# Os01g0510600 protein (Os01g0510600) in Oryza sativa

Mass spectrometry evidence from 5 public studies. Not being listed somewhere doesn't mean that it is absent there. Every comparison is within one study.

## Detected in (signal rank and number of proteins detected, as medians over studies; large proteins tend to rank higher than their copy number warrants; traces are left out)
- shoot (Oryza sativa with Rhizoctonia solani) — rank 1700 of 4300 (1 study)
- shoot — rank 1800 of 4300 (1 study)
- leaf — rank 3500 of 7700 (4 studies, 1500 to 6100)
- seed — rank 3600 of 6000 (1 study)